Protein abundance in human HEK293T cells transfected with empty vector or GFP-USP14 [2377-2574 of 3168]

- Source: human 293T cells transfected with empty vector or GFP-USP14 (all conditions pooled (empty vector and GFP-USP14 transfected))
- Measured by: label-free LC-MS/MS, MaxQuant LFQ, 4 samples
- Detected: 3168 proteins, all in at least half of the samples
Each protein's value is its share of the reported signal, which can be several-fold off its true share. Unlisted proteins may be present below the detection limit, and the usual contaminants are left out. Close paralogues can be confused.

Rank	Gene	Name	Share (ppm)	Seen in
2377	SMARCD2	SWI/SNF-related matrix-associated actin-dependent regulator of chromatin subfamily D member 2	26	3/4
2378	CALD1	Caldesmon	26	4/4
2379	NOP9	Nucleolar protein 9	26	4/4
2380	GINS2	DNA replication complex GINS protein PSF2	26	3/4
2381	TMED1	Transmembrane emp24 domain-containing protein 1	26	4/4
2382	STRN3	Striatin-3	26	3/4
2383	NDUFA2	NADH dehydrogenase [ubiquinone] 1 alpha subcomplex subunit 2	26	4/4
2384	PPHLN1	Periphilin-1	26	3/4
2385	DYNC1LI2	Cytoplasmic dynein 1 light intermediate chain 2	26	4/4
2386	PHAX	Phosphorylated adapter RNA export protein	26	4/4
2387	TBL1XR1	F-box-like/WD repeat-containing protein TBL1XR1	26	4/4
2388	SEPTIN9	Septin-9	26	4/4
2389	IBA57	Iron-sulfur cluster assembly factor IBA57, mitochondrial	26	4/4
2390	PATL1	Protein PAT1 homolog 1	26	3/4
2391	MPZL1	Myelin protein zero-like protein 1	26	3/4
2392	DHX57	Putative ATP-dependent RNA helicase DHX57	26	3/4
2393	BPHL	Serine hydrolase BPHL	26	4/4
2394	LRRFIP1	Leucine-rich repeat flightless-interacting protein 1	26	4/4
2395	MRPS14	Small ribosomal subunit protein uS14m	26	4/4
2396	UBE2Z	Ubiquitin-conjugating enzyme E2 Z	26	4/4
2397	CHAF1B	Chromatin assembly factor 1 subunit B	26	4/4
2398	SMN1	Survival motor neuron protein	26	4/4
2399	PPP1R12A	Protein phosphatase 1 regulatory subunit 12A	26	4/4
2400	PIP4P1	Type 1 phosphatidylinositol 4,5-bisphosphate 4-phosphatase	26	4/4
2401	MEPCE	7SK snRNA methylphosphate capping enzyme	26	3/4
2402	DYNLT1	Dynein light chain Tctex-type 1	26	2/4
2403	FAM114A2	Protein FAM114A2	26	4/4
2404	PRXL2A	Peroxiredoxin-like 2A	26	4/4
2405	EIF1AD	Probable RNA-binding protein EIF1AD	26	3/4
2406	BRK1	Protein BRICK1	26	4/4
2407	POP1	Ribonucleases P/MRP protein subunit POP1	26	4/4
2408	HEATR3	HEAT repeat-containing protein 3	26	4/4
2409	RHOB	Rho-related GTP-binding protein RhoB	26	3/4
2410	MRPL3	Large ribosomal subunit protein uL3m	26	3/4
2411	PRIM2	DNA primase large subunit	26	4/4
2412	RRAGA/RRAGB	Ras-related GTP-binding protein A	26	4/4
2413	SLC30A1	Proton-coupled zinc antiporter SLC30A1	26	3/4
2414	USP24	Ubiquitin carboxyl-terminal hydrolase 24	26	4/4
2415	IPO8	Importin-8	26	4/4
2416	SCO2	Protein SCO2 homolog, mitochondrial	26	3/4
2417	SMARCC2	SWI/SNF complex subunit SMARCC2	26	4/4
2418	S100A13	Protein S100-A13	26	4/4
2419	PPP4R3A	Serine/threonine-protein phosphatase 4 regulatory subunit 3A	25	4/4
2420	SURF6	Surfeit locus protein 6	25	4/4
2421	CRYZL1	Quinone oxidoreductase-like protein 1	25	3/4
2422	ISOC2	Isochorismatase domain-containing protein 2	25	4/4
2423	STRN	Striatin	25	3/4
2424	TBCD	Tubulin-specific chaperone D	25	4/4
2425	ZNF512	Zinc finger protein 512	25	3/4
2426	CKS1B	Cyclin-dependent kinases regulatory subunit 1	25	4/4
2427	GOLGB1	Golgin subfamily B member 1	25	4/4
2428	POGLUT2	Protein O-glucosyltransferase 2	25	4/4
2429	GUK1	Guanylate kinase	25	4/4
2430	RIOK1	Serine/threonine-protein kinase RIO1	25	3/4
2431	PTER	N-acetyltaurine hydrolase	25	4/4
2432	DNAJC10	DnaJ homolog subfamily C member 10	25	4/4
2433	PIP5K1A	Phosphatidylinositol 4-phosphate 5-kinase type-1 alpha	25	4/4
2434	NDRG3	Protein NDRG3	25	3/4
2435	USP22	Ubiquitin carboxyl-terminal hydrolase 22	25	4/4
2436	AATF	Protein AATF	25	4/4
2437	NISCH	Nischarin	25	4/4
2438	TRIM25	E3 ubiquitin/ISG15 ligase TRIM25	25	4/4
2439	PCYT1A/PCYT1B	Choline-phosphate cytidylyltransferase A	25	4/4
2440	HELLS	Lymphoid-specific helicase	25	4/4
2441	CORO7	Coronin-7	25	4/4
2442	TSR2	Pre-rRNA-processing protein TSR2 homolog	25	3/4
2443	NOB1	RNA-binding protein NOB1	25	4/4
2444	MYEF2	Myelin expression factor 2	25	3/4
2445	MAD1L1	Mitotic spindle assembly checkpoint protein MAD1	25	3/4
2446	CTCF	Transcriptional repressor CTCF	25	4/4
2447	LASP1	LIM and SH3 domain protein 1	25	4/4
2448	SNAPIN	SNARE-associated protein Snapin	25	4/4
2449	CIP2A	Protein CIP2A	25	4/4
2450	POLR1G	DNA-directed RNA polymerase I subunit RPA34	25	4/4
2451	AGFG1	Arf-GAP domain and FG repeat-containing protein 1	25	3/4
2452	ACYP1	Acylphosphatase-1	24	4/4
2453	SLC35A4	SLC35A4 upstream open reading frame protein	24	4/4
2454	RMDN1	Regulator of microtubule dynamics protein 1	24	3/4
2455	CDK5	Cyclin-dependent kinase 5	24	4/4
2456	UBE3C	Ubiquitin-protein ligase E3C	24	3/4
2457	CHAMP1	Chromosome alignment-maintaining phosphoprotein 1	24	4/4
2458	GRIPAP1	GRIP1-associated protein 1	24	4/4
2459	CETN2	Centrin-2	24	3/4
2460	GMPPA	Mannose-1-phosphate guanylyltransferase regulatory subunit alpha	24	4/4
2461	MRPL18	Large ribosomal subunit protein uL18m	24	4/4
2462	ACTR10	Actin-related protein 10	24	4/4
2463	UQCC1	Ubiquinol-cytochrome c reductase complex assembly factor 1	24	3/4
2464	COX7A2	Cytochrome c oxidase subunit 7A2, mitochondrial	24	2/4
2465	PEX19	Peroxisomal biogenesis factor 19	24	4/4
2466	TXNDC9	Thioredoxin domain-containing protein 9	24	4/4
2467	CDC23	Cell division cycle protein 23 homolog	24	3/4
2468	ESYT2	Extended synaptotagmin-2	24	4/4
2469	ATL2	Atlastin-2	24	4/4
2470	TIMM23/TIMM23B	Mitochondrial import inner membrane translocase subunit Tim23	24	3/4
2471	AMPD2	AMP deaminase 2	24	4/4
2472	MRPL21	Large ribosomal subunit protein bL21m	24	4/4
2473	VKORC1	Vitamin K epoxide reductase complex subunit 1	24	4/4
2474	HLTF	Helicase-like transcription factor	24	4/4
2475	AAMDC	Mth938 domain-containing protein	24	3/4
2476	GTPBP10	GTP-binding protein 10	24	4/4
2477	SLC1A3	Excitatory amino acid transporter 1	24	3/4
2478	TAB1	TGF-beta-activated kinase 1 and MAP3K7-binding protein 1	24	4/4
2479	GYS1	Glycogen [starch] synthase, muscle	24	2/4
2480	PRKCI	Protein kinase C iota type	24	4/4
2481	CGGBP1	CGG triplet repeat-binding protein 1	24	3/4
2482	B4GAT1	Beta-1,4-glucuronyltransferase 1	24	2/4
2483	DNAJC11	DnaJ homolog subfamily C member 11	24	4/4
2484	MRPS28	Small ribosomal subunit protein bS1m	24	4/4
2485	CAST	Calpastatin	24	3/4
2486	TLE3	Transducin-like enhancer protein 3	23	4/4
2487	MRPS26	Small ribosomal subunit protein mS26	23	4/4
2488	RIC8A	Chaperone Ric-8A	23	3/4
2489	CHCHD4	Mitochondrial intermembrane space import and assembly protein 40	23	3/4
2490	EPS15L1	Epidermal growth factor receptor substrate 15-like 1	23	4/4
2491	COQ8A	Atypical kinase COQ8A, mitochondrial	23	4/4
2492	TFCP2	Alpha-globin transcription factor CP2	23	4/4
2493	LARP4B	La-related protein 4B	23	4/4
2494	MRPL2	Large ribosomal subunit protein uL2m	23	3/4
2495	RBBP6	E3 ubiquitin-protein ligase RBBP6	23	3/4
2496	EXOC8	Exocyst complex component 8	23	4/4
2497	NFKB1	Nuclear factor NF-kappa-B p105 subunit	23	3/4
2498	LANCL2	LanC-like protein 2	23	4/4
2499	ILK	Scaffold protein ILK	23	4/4
2500	TAX1BP1	Tax1-binding protein 1	23	2/4
2501	TATDN1	Deoxyribonuclease TATDN1	23	3/4
2502	PFDN4	Prefoldin subunit 4	23	3/4
2503	RBFOX2/RBFOX1/RBFOX3	RNA binding protein fox-1 homolog 2	23	4/4
2504	SEC16A	Protein transport protein Sec16A	23	4/4
2505	PLOD1	Procollagen-lysine,2-oxoglutarate 5-dioxygenase 1	23	4/4
2506	EIF2B4	Translation initiation factor eIF2B subunit delta	23	3/4
2507	ACP2	Lysosomal acid phosphatase	23	4/4
2508	DCTN4	Dynactin subunit 4	23	4/4
2509	LGALS1	Galectin-1	23	3/4
2510	LMF2	Lipase maturation factor 2	23	4/4
2511	DLG1	Disks large homolog 1	23	4/4
2512	TELO2	Telomere length regulation protein TEL2 homolog	23	4/4
2513	PDIA5	Protein disulfide-isomerase A5	23	3/4
2514	GIGYF2	GRB10-interacting GYF protein 2	23	4/4
2515	TTC9C	Tetratricopeptide repeat protein 9C	23	3/4
2516	IVD	Isovaleryl-CoA dehydrogenase, mitochondrial	23	3/4
2517	NDUFB7	NADH dehydrogenase [ubiquinone] 1 beta subcomplex subunit 7	23	4/4
2518	HECTD1	E3 ubiquitin-protein ligase HECTD1	23	3/4
2519	MRPL13	Large ribosomal subunit protein uL13m	22	3/4
2520	PREB	Guanine nucleotide-exchange factor SEC12	22	4/4
2521	GJA1	Gap junction alpha-1 protein	22	2/4
2522	WDR33	pre-mRNA 3' end processing protein WDR33	22	3/4
2523	EPHA7/EPHA5	Ephrin type-A receptor 7	22	4/4
2524	NDUFA7	NADH dehydrogenase [ubiquinone] 1 alpha subcomplex subunit 7	22	4/4
2525	XAB2	Pre-mRNA-splicing factor SYF1	22	3/4
2526	TMED3	Transmembrane emp24 domain-containing protein 3	22	4/4
2527	MRRF	Ribosome-recycling factor, mitochondrial	22	4/4
2528	CHLSN	Protein cholesin	22	3/4
2529	SAP30BP	SAP30-binding protein	22	3/4
2530	RIDA	2-iminobutanoate/2-iminopropanoate deaminase	22	4/4
2531	PIH1D1	PIH1 domain-containing protein 1	22	3/4
2532	STX8	Syntaxin-8	22	4/4
2533	POLR2C	DNA-directed RNA polymerase II subunit RPB3	22	4/4
2534	EMC3	ER membrane protein complex subunit 3	22	4/4
2535	JMJD6	Bifunctional arginine demethylase and lysyl-hydroxylase JMJD6	22	4/4
2536	POLRMT	DNA-directed RNA polymerase, mitochondrial	22	4/4
2537	ATXN2	Ataxin-2	22	3/4
2538	OCRL	Inositol polyphosphate 5-phosphatase OCRL	22	4/4
2539	NDUFB3	NADH dehydrogenase [ubiquinone] 1 beta subcomplex subunit 3	22	4/4
2540	MAGT1	Dolichyl-diphosphooligosaccharide--protein glycosyltransferase subunit MAGT1	22	4/4
2541	SNAP29	Synaptosomal-associated protein 29	22	4/4
2542	RNMT	mRNA cap guanine-N(7) methyltransferase	22	3/4
2543	PPP4R2	Serine/threonine-protein phosphatase 4 regulatory subunit 2	21	4/4
2544	FASTKD2	FAST kinase domain-containing protein 2, mitochondrial	21	4/4
2545	CCNK	Cyclin-K	21	4/4
2546	TK1	Thymidine kinase, cytosolic	21	4/4
2547	NT5C2	Cytosolic purine 5'-nucleotidase	21	3/4
2548	MEAK7	MTOR-associated protein MEAK7	21	4/4
2549	PSMG2	Proteasome assembly chaperone 2	21	4/4
2550	CD320	CD320 antigen	21	2/4
2551	IKBKG	NF-kappa-B essential modulator	21	3/4
2552	SETD7	Histone-lysine N-methyltransferase SETD7	21	4/4
2553	CTSC	Dipeptidyl peptidase 1	21	4/4
2554	FNTA	Protein farnesyltransferase/geranylgeranyltransferase type-1 subunit alpha	21	4/4
2555	RABIF	Guanine nucleotide exchange factor MSS4	21	3/4
2556	VPS45	Vacuolar protein sorting-associated protein 45	21	4/4
2557	ENPP1	Ectonucleotide pyrophosphatase/phosphodiesterase family member 1	21	4/4
2558	CCDC97	Coiled-coil domain-containing protein 97	21	4/4
2559	LSM1	U6 snRNA-associated Sm-like protein LSm1	21	4/4
2560	TASOR	Protein TASOR	21	3/4
2561	ZC3HAV1L	Zinc finger CCCH-type antiviral protein 1-like	21	3/4
2562	POLR3A	DNA-directed RNA polymerase III subunit RPC1	21	3/4
2563	STXBP1	Syntaxin-binding protein 1	21	3/4
2564	TUBB4A	Tubulin beta-4A chain	21	2/4
2565	MAIP1	m-AAA protease-interacting protein 1, mitochondrial	21	4/4
2566	GOLGA3	Golgin subfamily A member 3	21	4/4
2567	ABCB10	ATP-binding cassette sub-family B member 10, mitochondrial	21	3/4
2568	GABPA	GA-binding protein alpha chain	21	3/4
2569	PEF1	Peflin	21	4/4
2570	TMOD3	Tropomodulin-3	21	2/4
2571	PPP6R1	Serine/threonine-protein phosphatase 6 regulatory subunit 1	21	4/4
2572	LARP4	La-related protein 4	21	4/4
2573	ATG4B	Cysteine protease ATG4B	21	4/4
2574	NDUFA4	Cytochrome c oxidase subunit NDUFA4	21	2/4